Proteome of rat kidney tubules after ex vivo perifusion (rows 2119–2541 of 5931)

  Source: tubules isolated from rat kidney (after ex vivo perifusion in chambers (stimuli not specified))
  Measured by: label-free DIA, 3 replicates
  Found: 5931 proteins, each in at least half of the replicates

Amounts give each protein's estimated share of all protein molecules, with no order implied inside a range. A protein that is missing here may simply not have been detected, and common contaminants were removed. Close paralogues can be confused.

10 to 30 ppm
Gene	Protein id	Protein name
A0JPQ1	A0JPQ1	Uncharacterized protein C7orf57 homolog
A1m	Q63041	Alpha-1-macroglobulin
Aamdc	A0A8I6GHU8	Adipogenesis associated, Mth938 domain containing
Aarsd1	Q5XI97	Alanyl-tRNA editing protein Aarsd1
Abcb1	P43245	ATP-dependent translocase ABCB1
Abcf1	Q6MG08	ATP-binding cassette sub-family F member 1
Acat2	Q5XI22	Acetyl-CoA acetyltransferase, cytosolic
Acox3	Q63448	Peroxisomal acyl-coenzyme A oxidase 3
Actr10	A0A8I6GBD2	Actin related protein 10
Actr1a	P85515	Alpha-centractin
Acyp1	D4A6X4	Acylphosphatase
Adap2	Q9JK15	Arf-GAP with dual PH domain-containing protein 2
Adi1	Q562C9	Acireductone dioxygenase
Adpgk	G3V784	ADP-dependent glucokinase
Adprh	Q02589	ADP-ribosylhydrolase ARH1
Adrm1	Q9JMB5	Proteasomal ubiquitin receptor ADRM1
Agt	P01015	Angiotensinogen
Ahsg	P24090	Alpha-2-HS-glycoprotein
Aimp2	Q32PX2	Aminoacyl tRNA synthase complex-interacting multifunctional protein 2
Aip	Q5FWY5	AH receptor-interacting protein
AKR1C3l1	A0A8I5ZMV2	Aldo-keto reductase family 1 member C3-like 1
Akr1e2	Q5U1Y4	1,5-anhydro-D-fructose reductase
Akt1	P47196	RAC-alpha serine/threonine-protein kinase
Ano6	A0A8I5Y1S2	Anoctamin
Ap3d1	B5DFK6	Adaptor related protein complex 3 subunit delta 1
Ap3m1	P53676	AP-3 complex subunit mu-1
Apeh	P13676	Acylamino-acid-releasing enzyme
Araf	P14056	Serine/threonine-protein kinase A-Raf
Arih1	D3ZXL1	RBR-type E3 ubiquitin transferase
Arl2	O08697	ADP-ribosylation factor-like protein 2
Arl3	P37996	ADP-ribosylation factor-like protein 3
Arl6	B1WC73	ADP-ribosylation factor-like protein 6
Armc10	B1WBW4	Armadillo repeat-containing protein 10
Arpin	D4A1B2	Arpin
Arpp19	Q712U5	cAMP-regulated phosphoprotein 19
Arrb1	P29066	Beta-arrestin-1
Asmtl	A0A8I6AKB0	Acetylserotonin O-methyltransferase-like
Atp11a	A0A8I5ZTL7	Phospholipid-transporting ATPase
Atp13a1	G3V7I3	Endoplasmic reticulum transmembrane helix translocase
Atp2b1	P11505	Plasma membrane calcium-transporting ATPase 1
Atp6ap2	Q6AXS4	Renin receptor
Atp6v0a1	P25286	V-type proton ATPase 116 kDa subunit a 1
Atp6v1c2	Q6AYE4	V-type proton ATPase subunit C 2
Atpaf1	D3ZY50	ATP synthase mitochondrial F1 complex assembly factor 1
B4galnt2	A0A8I6AAQ3	Beta-1,4-N-acetyl-galactosaminyl transferase 2
Baat	Q63276	Bile acid-CoA:amino acid N-acyltransferase
Baiap2	Q6GMN2	BAR/IMD domain-containing adapter protein 2
Bcs1l	A6JVV4	Mitochondrial chaperone BCS1
Brk1	D3ZUP5	BRICK1 subunit of SCAR/WAVE actin nucleating complex
C19h1orf198	D3ZY47	Similar to human chromosome 1 open reading frame 198
C1galt1c1	Q499P3	C1GALT1-specific chaperone 1
C3	P01026	Complement C3
C9	Q62930	Complement component C9
Camk2d	P15791	Calcium/calmodulin-dependent protein kinase type II subunit delta
Cars2	A0A8I5ZXZ9	cysteine--tRNA ligase
Ccdc127	Q6PEB9	Coiled-coil domain-containing protein 127
Ccdc22	P86182	Coiled-coil domain-containing protein 22
Ccs	Q9JK72	Copper chaperone for superoxide dismutase
Cd74	P10247	H-2 class II histocompatibility antigen gamma chain
Cd81	Q62745	CD81 antigen
Cdc42bpb	Q7TT49	Serine/threonine-protein kinase MRCK beta
Cdh2	Q9Z1Y3	Cadherin-2
Cenpa	A6HAC7	Histone H3-like centromeric protein A
Cers2	G3V8V4	Ceramide synthase 2
Ces2c	O70631	Acylcarnitine hydrolase
Chchd4	Q5BJN5	Mitochondrial intermembrane space import and assembly protein 40
Chmp2b	F1M8B7	Charged multivesicular body protein 2B
Chordc1	D4A4T9	Cysteine and histidine-rich domain-containing protein 1
Clcn5	P51796	H(+)/Cl(-) exchange transporter 5
Cndp1	Q66HG3	Beta-Ala-His dipeptidase
Cobll1	F1M124	Cordon-bleu WH2 repeat protein-like 1
Commd2	D3ZLN7	COMM domain containing 2
Cops3	Q68FW9	COP9 signalosome complex subunit 3
Cp	P13635	Ceruloplasmin
Cpsf6	D3ZPL1	Cleavage and polyadenylation specificity factor subunit 6
Crk	Q63768	Adapter molecule crk
Crkl	Q5U2U2	Crk-like protein
Csk	P32577	Tyrosine-protein kinase CSK
Csnk1a1	P97633	Casein kinase I isoform alpha
Cstf2	A0A8J8XR33	Cleavage stimulation factor subunit 2
Ctbp1	Q9Z2F5	C-terminal-binding protein 1
Ctbs	Q01460	Di-N-acetylchitobiase
Ctdsp1	B1WC24	protein-serine/threonine phosphatase
Ctrb1	P07338	Chymotrypsinogen B
Cul1	A0A8I5Y0H0	Cullin 1
Cyba	Q62737	Cytochrome b-245 light chain
Cyp2d26	P10634	Cytochrome P450 2D26
Cyp2s1	D4A820	Cytochrome P450
Cyp4a10	P08516	Cytochrome P450 4A10
Dag1	F1M8K0	Dystroglycan 1
Dap3	F7EZZ0	Small ribosomal subunit protein mS29
Dctn6	D4ADD8	Dynactin subunit 6
Ddo	D3ZDM7	D-aspartate oxidase
Ddx23	G3V9M1	RNA helicase
Dennd10	F1LNS2	DENN domain containing 10
Derl1	Q5RKH9	Derlin
Dmac2l	Q5XIM4	ATP synthase subunit s, mitochondrial
Dnajb2	A0A8I6A5U2	DnaJ heat shock protein family (Hsp40) member B2
Dnajc10	Q498R3	DnaJ homolog subfamily C member 10
Dnajc8	Q642C0	DnaJ homolog subfamily C member 8
Drg2	A0A0G2KAI8	Developmentally regulated GTP binding protein 2
Dusp3	A0A8I6AF61	Dual specificity protein phosphatase
Dysf	A0A8I5ZKQ3	Dysferlin
Eif2s3	P81795	Eukaryotic translation initiation factor 2 subunit 3, X-linked
Eif3j	A0JPM9	Eukaryotic translation initiation factor 3 subunit J
Eif4a2	Q5RKI1	Eukaryotic initiation factor 4A-II
Eif5	Q07205	Eukaryotic translation initiation factor 5
Elmod2	D3ZNV6	ELMO domain containing 2
Elp2	Q496Z0	Elongator complex protein 2
Emc3	Q5U2V8	ER membrane protein complex subunit 3
ENSRNOG00000068816	A0A8I6AF38	Large ribosomal subunit protein mL50
Epb41l1	Q9WTP0	Band 4.1-like protein 1
Epn1	O88339	Epsin-1
Eps15l1	D3ZJR1	Epidermal growth factor receptor pathway substrate 15-like 1
Eps8	F1M3L7	Epidermal growth factor receptor kinase substrate 8
Ermp1	Q6UPR8	Endoplasmic reticulum metallopeptidase 1
Esam	Q6AYD4	Endothelial cell-selective adhesion molecule
Etf1	Q5U2Q7	Eukaryotic peptide chain release factor subunit 1
Eva1a	A0A8I6GHW1	Eva-1 homolog A, regulator of programmed cell death
Ewsr1	B1WC50	EWS RNA-binding protein 1
Exoc1	A0A0G2K2V5	Exocyst complex component 1
Exoc2	O54921	Exocyst complex component 2
Exoc3	Q62825	Exocyst complex component 3
Exoc8	O54924	Exocyst complex component 8
Faah	P97612	Fatty-acid amide hydrolase 1
Fam20b	D3ZUZ4	FAM20B, glycosaminoglycan xylosylkinase
Farp1	F1LYQ8	FERM, ARHGEF and pleckstrin domain-containing protein 1
Fars2	Q6AYQ3	Phenylalanine--tRNA ligase, mitochondrial
Fasn	P12785	Fatty acid synthase
Fbxo6	Q923V4	F-box only protein 6
Fetub	Q9QX79	Fetuin-B
Fga	P06399	Fibrinogen alpha chain
Fgb	P14480	Fibrinogen beta chain
Fggy	F1LSP9	FGGY carbohydrate kinase domain containing
Fkbp15	A0A8I6A7U0	peptidylprolyl isomerase
Fkbp5	F7EYK0	peptidylprolyl isomerase
Foxred1	D3ZEH2	FAD-dependent oxidoreductase domain-containing protein 1
Fubp3	G3V829	Far upstream element binding protein 3
Gcn1	F1LRI5	GCN1 activator of EIF2AK4
Gda	Q9WTT6	Guanine deaminase
Gde1	Q9JL55	Glycerophosphodiester phosphodiesterase 1
Gfus	G3V762	GDP-L-fucose synthase
Gla	D3ZJF9	Alpha-galactosidase
Glyr1	Q5RKH0	Cytokine-like nuclear factor N-PAC
Gnai1	P10824	Guanine nucleotide-binding protein G(i) subunit alpha-1
Gnao1	P59215	Guanine nucleotide-binding protein G(o) subunit alpha
Golga5	Q3ZU82	Golgin subfamily A member 5
Gopc	A0A8I5ZTW6	Golgi associated PDZ and coiled-coil motif containing
Gosr2	O35165	Golgi SNAP receptor complex member 2
Gpc4	Q642B0	Glypican 4
Gpd2	P35571	Glycerol-3-phosphate dehydrogenase, mitochondrial
Gsk3b	P18266	Glycogen synthase kinase-3 beta
Gsta6	Q6AXY0	Glutathione S-transferase A6
Gstt1	Q01579	Glutathione S-transferase theta-1
Gtf2i	Q5U2Y1	General transcription factor II-I
Gtf3c4	A0A8I6AGY8	General transcription factor IIIC subunit 4
Guk1	A0A8I5ZT32	guanylate kinase
Gusb	P06760	Beta-glucuronidase
Hacd3	D4ABI7	Very-long-chain (3R)-3-hydroxyacyl-CoA dehydratase
Hax1	Q7TSE9	HCLS1-associated protein X-1
Hdac1	Q4QQW4	Histone deacetylase 1
Hdac6	D3ZVD8	Histone deacetylase 6
Hdhd5	A0A8I6A520	Haloacid dehalogenase like hydrolase domain containing 5
Hectd1	D3ZLS5	E3 ubiquitin-protein ligase
Hmgcs2	P22791	Hydroxymethylglutaryl-CoA synthase, mitochondrial
Hmgn3	Q66H40	High mobility group nucleosome-binding domain-containing protein 3
Hmgn5	B4F777	High mobility group nucleosome-binding domain-containing protein 5
Hnrnpdl	Q3SWU3	Heterogeneous nuclear ribonucleoprotein D-like
Hnrnph1	Q8VHV7	Heterogeneous nuclear ribonucleoprotein H
Hnrnpll	D4A3E1	Heterogeneous nuclear ribonucleoprotein L-like
Hnrnpul1	D4A962	Heterogeneous nuclear ribonucleoprotein U-like 1
Iba57	D4ADG2	Iron-sulfur cluster assembly factor IBA57
Igfbp4	P21744	Insulin-like growth factor-binding protein 4
Ilf2	Q7TP98	Interleukin enhancer-binding factor 2
Itgav	F1LZX9	Integrin subunit alpha V
Itpr1	P29994	Inositol 1,4,5-trisphosphate-gated calcium channel ITPR1
Iyd	Q5BK17	Iodotyrosine deiodinase 1
Kank3	F7FCJ4	KN motif and ankyrin repeat domains 3
Ktn1	A0A8I6A4W2	Kinectin 1
Lama4	F1LTF8	Laminin subunit alpha 4
Lancl1	Q9QX69	Glutathione S-transferase LANCL1
Lars2	A0A8I5ZU78	leucine--tRNA ligase
Lbr	O08984	Delta(14)-sterol reductase LBR
Lgals2	Q9Z144	Galectin-2
Lman2l	A0A8I6G604	Lectin, mannose-binding 2-like
Lnpep	P97629	Leucyl-cystinyl aminopeptidase
Lrrc57	Q5FVI3	Leucine-rich repeat-containing protein 57
Ly6c	A0A8I6ASR0	Ly6-C antigen
Maip1	Q6AY04	m-AAA protease-interacting protein 1, mitochondrial
Map1lc3b	Q62625	Microtubule-associated protein 1 light chain 3 beta
Map2k6	Q925D6	mitogen-activated protein kinase kinase
Map7	A0A8I6GKH8	Microtubule-associated protein 7
Mapk14	P70618	Mitogen-activated protein kinase 14
Mapre2	Q3B8Q0	Microtubule-associated protein RP/EB family member 2
Mcat	D3ZPF2	Malonyl-CoA-acyl carrier protein transacylase
Me1	P13697	NADP-dependent malic enzyme
Me2	D3ZJH9	Malic enzyme
Memo1	Q4QQR9	Protein MEMO1
Mettl26	Q497C3	Methyltransferase-like 26
Mix23	D4A305	Protein MIX23
Mlf2	A0A0G2K8Z8	Myeloid leukemia factor 2
Mocs1	A0A8I6GKB1	Molybdenum cofactor synthesis 1
Mpi	Q68FX1	Mannose-6-phosphate isomerase
Mrpl1	A0A0G2JUV4	Mitochondrial ribosomal protein L1
Mrpl21	D3ZMR9	Large ribosomal subunit protein bL21m
Mrpl23	Q63750	Large ribosomal subunit protein uL23m
Mrpl3	P18665	Large ribosomal subunit protein uL3m
Mrpl38	Q5PQN9	Large ribosomal subunit protein mL38
Mrpl48	D3ZDX7	Mitochondrial ribosomal protein L48
Mrpl55	D3ZF99	Mitochondrial ribosomal protein L55
Mrps11	D4A040	Mitochondrial ribosomal protein S11
Mrps16	A0A8I5ZXC8	Small ribosomal subunit protein bS16m
Mrps2	D3ZY44	Mitochondrial ribosomal protein S2
Mrps24	A9UMV2	Mitochondrial ribosomal protein S24
Mrps28	A0A8I6AH21	Mitochondrial ribosomal protein S28
Mrps33	Q0ZFS4	Small ribosomal subunit protein mS33
Mtfr1l	Q5XII9	Mitochondrial fission regulator 1-like
Mtg1	E9PTB3	Mitochondrial GTPase 1
Mtpn	P62775	Myotrophin
Mtrex	A0A8I5ZN47	Mtr4 exosome RNA helicase
Muc1	A0A8I6GM17	Mucin-1
Myh14	F1LNF0	Myosin heavy chain 14
Myo1b	Q05096	Unconventional myosin-Ib
Myo1e	Q63356	Unconventional myosin-Ie
Myo7a	A0A8J8XYU9	Myosin VIIA
Naa15	D3ZD89	N(alpha)-acetyltransferase 15, NatA auxiliary subunit
Nagk	P81799	N-acetyl-D-glucosamine kinase
Nars1	F1LPV0	Asparagine--tRNA ligase, cytoplasmic
Naxd	D4AAT7	ATP-dependent (S)-NAD(P)H-hydrate dehydratase
Ncbp2	B1WC40	Nuclear cap-binding protein subunit 2
Ncstn	Q8CGU6	Nicastrin
Nes	P21263	Nestin
Nmnat1	A0A8I5ZK56	Nicotinamide-nucleotide adenylyltransferase
Nmt1	Q8K1Q0	Glycylpeptide N-tetradecanoyltransferase 1
Nop58	Q9QZ86	Nucleolar protein 58
Nt5c3a	A0A8I6AHB0	5'-nucleotidase
Nubpl	D3ZFQ3	NUBP iron-sulfur cluster assembly factor like
Nudt21	Q4KM65	Cleavage and polyadenylation specificity factor subunit 5
Nudt9	Q5XIG0	ADP-ribose pyrophosphatase, mitochondrial
Nxf1	O88984	Nuclear RNA export factor 1
Odr4	A0A8I6AVP7	Protein odr-4 homolog
Ogdhl	D3ZQD3	2-oxoglutarate dehydrogenase-like, mitochondrial
Orm1	P02764	Alpha-1-acid glycoprotein
Oxnad1	A0A0G2K466	Oxidoreductase NAD-binding domain-containing protein 1
Oxsr1	A0A8I5ZNK2	Serine/threonine-protein kinase OSR1
P33monox	Q5U2R6	Putative monooxygenase p33MONOX
Pabpc4	G3V9N0	Polyadenylate-binding protein
Pacsin1	Q9Z0W5	Protein kinase C and casein kinase substrate in neurons protein 1
Pafah1b3	O35263	Platelet-activating factor acetylhydrolase IB subunit alpha1
Pafah2	P83006	Platelet-activating factor acetylhydrolase 2, cytoplasmic
Pak2	Q64303	Serine/threonine-protein kinase PAK 2
Pals1	B4F7E7	Protein PALS1
Papss2	B5DFH4	3'-phosphoadenosine 5'-phosphosulfate synthase 2
Parl	Q3B8P0	Presenilin-associated rhomboid-like protein, mitochondrial
Pcmt1	P22062	Protein-L-isoaspartate(D-aspartate) O-methyltransferase
Pcna	P04961	Proliferating cell nuclear antigen
Pcyox1	Q99ML5	Prenylcysteine oxidase 1
Pdf	F1LVY9	Peptide deformylase
Pdia5	Q5I0H9	Protein disulfide-isomerase A5
Pdlim1	P52944	PDZ and LIM domain protein 1
Pdlim5	Q62920	PDZ and LIM domain protein 5
Pdpr	A0A8I5ZQQ3	Pyruvate dehydrogenase phosphatase regulatory subunit
Pdxdc1	A0A0G2K8S0	Pyridoxal-dependent decarboxylase domain-containing protein 1
Pdzd11	A0A8I6A9Z8	PDZ domain-containing protein 11
Pfkm	P47858	ATP-dependent 6-phosphofructokinase, muscle type
Phldb1	Q63312	Pleckstrin homology-like domain family B member 1
Phykpl	A0A8J8XD81	5-phosphohydroxy-L-lysine phospho-lyase
Pigs	Q5XI31	GPI-anchor transamidase component PIGS
Pip4k2a	Q9R0I8	Phosphatidylinositol 5-phosphate 4-kinase type-2 alpha
Pip4p2	Q4V888	Type 2 phosphatidylinositol 4,5-bisphosphate 4-phosphatase
Pitpna	P16446	Phosphatidylinositol transfer protein alpha isoform
Plaa	P54319	Phospholipase A-2-activating protein
Plcb1	P10687	1-phosphatidylinositol 4,5-bisphosphate phosphodiesterase beta-1
Plcd1	P10688	1-phosphatidylinositol 4,5-bisphosphate phosphodiesterase delta-1
Plekha6	A0A8I6AKY1	Pleckstrin homology domain containing A6
Plekha7	A0A8I6GKY3	Pleckstrin homology domain containing A7
Pon2	Q6AXM8	Serum paraoxonase/arylesterase 2
Ppcs	D4A6X7	Phosphopantothenoylcysteine synthetase
Ppid	Q6DGG0	Peptidyl-prolyl cis-trans isomerase D
Ppp1r1a	P19103	Protein phosphatase 1 regulatory subunit 1A
Ppp2r2a	P36876	Serine/threonine-protein phosphatase 2A 55 kDa regulatory subunit B alpha isoform
Ppp2r2d	P56932	Serine/threonine-protein phosphatase 2A 55 kDa regulatory subunit B delta isoform
Praf2	A0A0G2JTX2	PRA1 family protein
Prpf6	A1A5S1	Pre-mRNA-processing factor 6
Prpf8	G3V6H2	Pre-mRNA processing factor 8
Prr15	A6K0U8	Proline rich 15
Psmb8	P28064	Proteasome subunit beta type-8
Psmb9	P28077	Proteasome subunit beta type-9
Psmd5	G3V8G2	26S proteasome non-ATPase regulatory subunit 5
Ptrh2	Q5XI86	peptidyl-tRNA hydrolase
Pttg1ip	Q6P767	Pituitary tumor-transforming gene 1 protein-interacting protein
Pxmp4	P59382	Peroxisomal membrane protein 4
Pycr2	Q6AY23	Pyrroline-5-carboxylate reductase 2
Pygb	P53534	Glycogen phosphorylase, brain form
Pygl	P09811	Glycogen phosphorylase, liver form
Pym1	A0A8I6GKW1	PYM homolog 1, exon junction complex associated factor
Qki	Q91XU1	KH domain-containing RNA-binding protein QKI
Rab34	Q5U1Y1	Ras-related protein Rab-34
Rad23a	F7FJT3	UV excision repair protein RAD23
Rap2a	A0A0G2JTW1	Ras-related protein Rap-2
Rars2	F7FFR1	arginine--tRNA ligase
Rcc2	F1LVV4	Regulator of chromosome condensation 2
Rdh16	P50170	Retinol dehydrogenase 16
Reep3	A0A8I5ZZG2	Receptor expression-enhancing protein
Ren1	P08424	Renin
Rhod	D4ADM8	Ras homolog family member D
Rogdi	Q4V7D2	Protein rogdi homolog
Rps15a-ps3	A0A0G2K2F6	40S ribosomal protein S15a
Rps6ka1	Q63531	Ribosomal protein S6 kinase alpha-1
Rps6ka3	D3Z8E0	Ribosomal protein S6 kinase
RT1-Bb	P29826	Rano class II histocompatibility antigen, B-1 beta chain
S100a4	P05942	Protein S100-A4
Sars1	Q6P799	Serine--tRNA ligase, cytoplasmic
Sars2	D3ZM09	serine--tRNA ligase
Scamp1	P56603	Secretory carrier-associated membrane protein 1
Scamp5	Q9JKE3	Secretory carrier-associated membrane protein 5
Scfd1	Q62991	Sec1 family domain-containing protein 1
Scin	E9PU64	Scinderin
Sdf2	A0A8I6AE22	Stromal cell derived factor 2
Sdhaf3	Q6TUF2	Succinate dehydrogenase assembly factor 3, mitochondrial
Sec23a	B5DFC3	Protein transport protein SEC23
Sec23ip	G3V8Q8	SEC23 interacting protein
Sec24a	D3ZZA8	SEC24 homolog A, COPII coat complex component
Sec62	Q7TP42	Translocation protein SEC62
Sec63	A0A0G2JUJ9	SEC63 homolog, protein translocation regulator
Selenoo	A0A0G2K1N9	Selenoprotein O
Sephs2	A6I9N8	selenide, water dikinase
Septin4	A0A096MJN4	Septin-4
Serping1	Q6P734	Plasma protease C1 inhibitor
Sf3a3	Q4KLI7	Splicing factor 3a, subunit 3
Sf3b3	E9PT66	Splicing factor 3B subunit 3
Sgpp1	Q99P55	Sphingosine-1-phosphate phosphatase 1
Sh3bgrl1	A0A8I6GHH3	SH3 domain-binding glutamic acid-rich-like protein 1
Sh3bgrl2	A0A0G2K8I0	SH3 domain-binding glutamic acid-rich-like protein
Sh3glb1	Q6AYE2	Endophilin-B1
Shpk	A6HGI8	Sedoheptulokinase
Sigmar1	Q9R0C9	Sigma non-opioid intracellular receptor 1
Sipa1	E9PSX8	Signal-induced proliferation-associated 1
Slc12a2	E9PTX9	Solute carrier family 12 member 2
Slc12a6	A0A8I5ZZ36	Solute carrier family 12, member 6
Slc16a4	Q5U2P9	Solute carrier family 16, member 4
Slc25a40	Q498U3	Mitochondrial glutathione transporter SLC25A40
Slc29a1	O54698	Equilibrative nucleoside transporter 1
Smarce1	Q56A18	SWI/SNF-related matrix-associated actin-dependent regulator of chromatin subfamily E member 1
Smc3	P97690	Structural maintenance of chromosomes protein 3
Smim26	D4ABV0	Small integral membrane protein 26
Smpd2	Q9ET64	Sphingomyelin phosphodiesterase 2
Snap29	Q9Z2P6	Synaptosomal-associated protein 29
Snf8	Q5RK19	Vacuolar-sorting protein SNF8
Snrnp200	F1LNJ2	U5 small nuclear ribonucleoprotein 200 kDa helicase
Snrnp40	D4A944	Small nuclear ribonucleoprotein U5 subunit 40
Snx27	Q8K4V4	Sorting nexin-27
Snx29	A0A8I6A5K5	Sorting nexin 29
Sorbs3	A6HTJ5	Sorbin and SH3 domain containing 3
Spag9	A0A8I6B3N0	Sperm associated antigen 9
Sparc	P16975	SPARC
Spp1	P08721	Osteopontin
Sptlc2	Q3B7D2	Serine palmitoyltransferase 2
Src	Q9WUD9	Proto-oncogene tyrosine-protein kinase Src
Srp68	B2RYI2	Signal recognition particle subunit SRP68
Srp9	D4A511	Signal recognition particle 9 kDa protein
Srsf4	G3V798	Serine and arginine rich splicing factor 4
St3gal6	P61943	Type 2 lactosamine alpha-2,3-sialyltransferase
Stat3	P52631	Signal transducer and activator of transcription 3
Stau1	Q9ET50	Staufen double-stranded RNA binding protein 1
Steap2	D4A6H3	STEAP2 metalloreductase
Strap	Q5XIG8	Serine-threonine kinase receptor-associated protein
Stx12	G3V7P1	Syntaxin-12
Stx2	P50279	Syntaxin-2
Sult1b1	P52847	Sulfotransferase 1B1
Sun2	A0A8I6AC00	Sad1 and UNC84 domain containing 2
Tamm41	D3ZKT0	Phosphatidate cytidylyltransferase, mitochondrial
Tars1	Q5XHY5	Threonine--tRNA ligase 1, cytoplasmic
Tgfbi	D4A8G5	Transforming growth factor-beta-induced protein ig-h3
Thop1	P24155	Thimet oligopeptidase
Thumpd1	Q5M943	THUMP domain containing 1
Tial1	Q5BJN3	Tia1 cytotoxic granule-associated RNA binding protein-like 1
Timm10b	Q9R1B1	Mitochondrial import inner membrane translocase subunit Tim10 B
Tiprl	A2VCX1	TIP41-like protein
Tjp2	A0A8I6ALD4	Tight junction protein 2
Tln2	A0A8I5Y6H9	Talin 2
Tm9sf4	Q4KLL4	Transmembrane 9 superfamily member 4
Tmem214	A1L1L2	Transmembrane protein 214
Tmub1	Q53AQ4	Transmembrane and ubiquitin-like domain-containing protein 1
Tmx3	M0R402	protein disulfide-isomerase
Tnfaip8	A0A0G2K2P3	Tumor necrosis factor alpha-induced protein 8
Tollip	A2RUW1	Toll-interacting protein
Tom1l2	A0A8I5ZP70	Target of myb1 like 2 membrane trafficking protein
Tomm34	Q3KRD5	Mitochondrial import receptor subunit TOM34
Tor1aip2	Q6P752	Torsin-1A-interacting protein 2
Tpm2	P58775	Tropomyosin beta chain
Tpr	F1MA98	Nucleoprotein TPR
Trappc13	Q5M887	Trafficking protein particle complex subunit 13
Trappc2l	B2RYU6	Trafficking protein particle complex subunit 2-like protein
Trappc4	Q69BT7	Trafficking protein particle complex subunit 4
Trappc6b	D3ZES2	Trafficking protein particle complex subunit 6B
Trnt1	Q4VBH2	tRNA nucleotidyl transferase 1
Trpv4	Q9ERZ8	Transient receptor potential cation channel subfamily V member 4
Tspan7	B0BNE7	Tetraspanin
Ttc38	D4ACL2	Tetratricopeptide repeat protein 38
Uba2	A0A8I6A3Z5	SUMO-activating enzyme subunit 2
Uba6	D4A8H3	Ubiquitin-like modifier activating enzyme 6
Ube2h	M0R4P9	E2 ubiquitin-conjugating enzyme
Ube2i	P63281	SUMO-conjugating enzyme UBC9
Ubtf	P25977	Nucleolar transcription factor 1
Ubxn1	Q499N6	UBX domain-containing protein 1
Ufc1	Q6BBI8	Ubiquitin-fold modifier-conjugating enzyme 1
Ufl1	B2GV24	E3 UFM1-protein ligase 1
Usp7	Q4VSI4	Ubiquitin carboxyl-terminal hydrolase 7
Vars1	Q04462	Valine--tRNA ligase
Vps33a	Q63615	Vacuolar protein sorting-associated protein 33A
Vps36	P0C0A2	Vacuolar protein-sorting-associated protein 36
Vps45	O08700	Vacuolar protein sorting-associated protein 45
Vps4b	A0A8I6GH80	vesicle-fusing ATPase
Vti1b	P58200	Vesicle transport through interaction with t-SNAREs homolog 1B
Vtn	Q7TQ11	Aa1018
Washc4	D4A7I6	WASH complex subunit 4
Wdfy1	A0A0G2K3L8	WD repeat and FYVE domain containing 1
Xpc	D4A3D8	XPC complex subunit, DNA damage recognition and repair factor
Yap1	Q2EJA0	Transcriptional coactivator YAP1
Yipf3	Q6TUD4	Protein YIPF3
Yme1l1	Q925S8	ATP-dependent zinc metalloprotease YME1L1
Zfp326	A0A096MKE5	DBIRD complex subunit ZNF326